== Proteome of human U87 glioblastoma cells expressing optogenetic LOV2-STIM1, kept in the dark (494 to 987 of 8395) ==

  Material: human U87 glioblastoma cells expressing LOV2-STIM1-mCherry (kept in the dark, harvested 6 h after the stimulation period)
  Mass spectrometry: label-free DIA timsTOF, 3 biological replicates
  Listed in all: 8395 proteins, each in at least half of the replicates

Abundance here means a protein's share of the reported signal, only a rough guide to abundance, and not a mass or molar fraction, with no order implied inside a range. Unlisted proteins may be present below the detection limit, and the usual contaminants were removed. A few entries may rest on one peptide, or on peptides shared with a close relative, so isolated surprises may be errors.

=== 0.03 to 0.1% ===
  ACAT1
  AHSA1
  AIFM1
  AK2
  ALDH1A3
  ANP32B
  ANXA7
  AP2B1
  AP2S1
  API5
  ARCN1
  ARL8B
  ARPC4
  ATAD3B
  ATP5ME
  ATP5PD
  ATP6V1A
  ATP6V1E1
  ATP6V1G1
  BLVRA
  BUB3
  CACYBP
  CAMK2D
  CAND1
  CAST
  CBX3
  CEPT1
  CKAP4
  CMPK1
  COL6A3
  COPG1
  COX17
  CPNE1
  CPNE3
  CRKL
  CSDE1
  CYC1
  DBI
  DCTN3
  DDB1
  DDX18
  DDX39B
  DEK
  DHX15
  DNAJA1
  DNM2
  DPYSL2
  DUT
  ECHS1
  EFHD2
  EFTUD2
  EIF2S2
  EIF3D
  EIF3F
  EIF3M
  EIF4H
  ELAVL1
  EMD
  EMG1
  ERH
  ERO1A
  FAF2
  FAH
  FARSB
  FASN
  FEN1
  FKBP3
  FKBP9
  FUBP1
  FUBP3
  FXR1
  GBA1
  GLO1
  GLOD4
  GLUD1
  GMPS
  GPD2
  GRPEL1
  GSTP1
  HDAC2
  HMGB1
  HNRNPA0
  HNRNPH2
  HSPA1A
  HSPA4
  IARS1
  IFI16
  IGF2R
  IPO4
  IPO7
  KHDRBS1
  KIF5B
  L3HYPDH
  LAMP1
  LMNB1
  LSM3
  LUC7L2
  MAGOH
  MANF
  MAP1LC3A
  MAT2B
  MCM2
  MCM4
  MDH1
  MGST3
  MRPL15
  MT2A
  MTCH2
  MTDH
  MTHFD1L
  MYDGF
  MYO1C
  NAPA
  NARS1
  NASP
  NDUFA4
  NDUFA9
  NDUFAB1
  NDUFS3
  NDUFS8
  NRP1
  NSF
  NUDT21
  NUMB
  OAT
  PAFAH1B1
  PAFAH1B2
  PAFAH1B3
  PDHA1
  PDHB
  PGD
  PITPNB
  PLOD2
  PLP2
  PNP
  PON2
  PPP1CA
  PRAF2
  PROCR
  PSIP1
  PSMA2
  PSMA7
  PSMB1
  PSMB4
  PSMC1
  PSMC6
  PSMD11
  PSMD2
  PSMD7
  PSME1
  PSME2
  PSME3
  PTPN1
  PXN
  PYGB
  RAB13
  RAB31
  RAB32
  RBM39
  RBM4B
  RCC1
  RECQL
  RPL13A
  RPL18A
  RPL30
  RPL37A
  RPL9
  RPS21
  RPS25
  RPS29
  RSL1D1
  RTCB
  RUVBL2
  S100A11
  S100A13
  SAFB2
  SAMM50
  SAP18
  SARNP
  SARS1
  SCARB2
  SDCBP
  SEPTIN11
  SEPTIN7
  SEPTIN9
  SERBP1
  SET
  SF3B1
  SFXN3
  SKP1
  SLC25A12
  SLC25A13
  SLC3A2
  SLIRP
  SOD1
  SPTAN1
  SRP68
  SSB
  SSBP1
  SSRP1
  ST13
  SUCLG2
  TALDO1
  TARS1
  TFPI2
  THRAP3
  TJP2
  TM9SF2
  TMEM33
  TMSB10
  TMSB4X
  TMX1
  TOMM34
  TOMM40
  TOMM70
  TOP1
  TRA2B
  TUBA3C
  TUBB4B
  TXNDC12
  TXNDC5
  U2AF1
  UBE2I
  UBE2L3
  UBE2M
  UBE2N
  UFD1
  UQCRH
  USP5
  VPS35
  YBX1
  YWHAG
  ZYX

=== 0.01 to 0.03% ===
  ABCE1
  ABHD6
  ACADVL
  ACO2
  ACTR1B
  ACTR2
  ADAR
  ADH5
  AGK
  AIP
  AKAP12
  AKR1C2
  AKR7A2
  ALDH18A1
  ANP32A
  ANXA11
  APEH
  ARF6
  ARPC3
  ARPC5L
  ASNS
  ASPH
  ATAD3A
  ATG3
  ATP2A2
  ATP2B1
  BANF1
  C11orf68
  CAD
  CAPG
  CAPN2
  CAPNS1
  CAPRIN1
  CBR1
  CCAR2
  CD2AP
  CFL2
  CHCHD3
  CIRBP
  CLIC4
  CLPP
  CLTA
  CNBP
  CNPY2
  COPB1
  COPB2
  COX5A
  COX5B
  COX7A2
  CPNE2
  CTPS1
  DAZAP1
  DCTN1
  DDX23
  DDX50
  DECR1
  DERL1
  DHFR
  DKC1
  DLD
  DNM1L
  DPM1
  DRG1
  DSTN
  DTYMK
  DYNLRB1
  ECH1
  EGFR
  EIF1AX
  EIF3E
  EIF3I
  EIF3L
  EMC7
  ERGIC1
  ERLIN2
  ETFB
  FAM3C
  FH
  FKBP2
  FKBP4
  FMNL3
  FTSJ3
  GALNT2
  GDI1
  GFM2
  GNPDA1
  GNS
  GPX8
  GSR
  GSTK1
  GTPBP4
  HARS1
  HDLBP
  HEATR1
  HK2
  HM13
  HMGB2
  HMGCL
  HNRNPH3
  HNRNPUL1
  HNRNPUL2
  HPRT1
  HSPH1
  HYOU1
  IDH1
  IDH3A
  ILVBL
  KARS1
  KCTD12
  KRAS
  KTN1
  LAMTOR1
  LDAH
  LETM1
  LGALS3BP
  LIMA1
  LMAN2
  MAN2A1
  MAP1A
  MAP1LC3B2
  MAPRE1
  MAT2A
  MCM6
  MCTS1
  MGST1
  MLPH
  MOB1B
  MOGS
  MRPL12
  MRPL37
  MRTO4
  MVB12A
  MYBBP1A
  MYG1
  MYL9
  NANS
  NAT10
  NDUFS1
  NDUFS2
  NIBAN1
  NIBAN2
  NOMO1
  NOP56
  NPEPPS
  NUCB1
  NUP153
  OLA1
  OPA1
  OSTC
  P4HA2
  PCNA
  PDCD6IP
  PES1
  PEX1
  PFDN5
  PGLS
  PIGS
  PITRM1
  PLCB3
  PLD3
  PNN
  POFUT1
  POLDIP2
  PPA1
  PPFIBP1
  PPIH
  PRDX4
  PRMT1
  PRMT5
  PRPF6
  PRPS2
  PRXL2A
  PSMA3
  PSMA4
  PSMB3
  PSMB5
  PSMC5
  PSMD1
  PSMD12
  PSMD14
  PSMD8
  PSMD9
  PTGES3
  PTPA
  PYCR2
  QARS1
  QKI
  RAB1A
  RAB21
  RAB27B
  RAD23B
  RANGAP1
  RBM14
  RBM8A
  RCN3
  RPL29
  RRBP1
  RSU1
  SACM1L
  SCAF8
  SEC23A
  SEC23IP
  SEC31A
  SERPINB6
  SF3A3
  SF3B2
  SF3B6
  SFXN1
  SLC43A3
  SLC7A1
  SMARCC2
  SMS
  SMU1
  SNRNP200
  SNRPA1
  SNRPD1
  SNRPGP15
  SNU13
  SPTBN1
  SRPRB
  SRRM2
  SRSF10
  SRSF9
  STAT1
  STRAP
  STT3B
  SUCLG1
  SUMO2
  TCOF1
  TIMM44
  TM9SF4
  TMED4
  TMED7
  TMPO
  TNKS1BP1
  TNPO3
  TOP2A
  TPP1
  TRAP1
  TRIOBP
  TUBAL3
  TXNDC17
  UBQLN1
  UGDH
  UGP2
  UGT8
  UQCRB
  UQCRFS1
  USP14
  VAMP3
  VARS1
  VBP1
  VPS26A
  VPS4A
  WARS1
  XPNPEP3
  XPO1
  YARS1
  YBX3
  ZMPSTE24
  ZNF207